ddah1 dimethylargininase in Xenopus tropicalis

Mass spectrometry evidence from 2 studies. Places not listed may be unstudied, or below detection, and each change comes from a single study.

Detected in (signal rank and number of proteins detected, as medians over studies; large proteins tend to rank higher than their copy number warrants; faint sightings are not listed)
- embryo	no. 630 of 1900 (1 study)
- toe tip	no. 740 of 2300 (1 study)
- back skin	no. 850 of 2100 (1 study)
- toe tip with claw	no. 1100 of 2100 (1 study)